Angiotensin II receptor associated protein (AGTRAP) in Sus scrofa

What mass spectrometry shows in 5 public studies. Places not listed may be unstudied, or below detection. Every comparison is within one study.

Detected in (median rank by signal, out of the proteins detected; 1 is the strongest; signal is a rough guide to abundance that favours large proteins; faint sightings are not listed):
* pituitary gland | #1500 of 6400 (1 study)
* kidney | #1200 of 3300 (1 study)
* pancreas | #2200 of 6900 (1 study)
* pancreatic ductal organoids | #3500 of 8300 (1 study)
* anterior pituitary cells | #4200 of 6400 (1 study)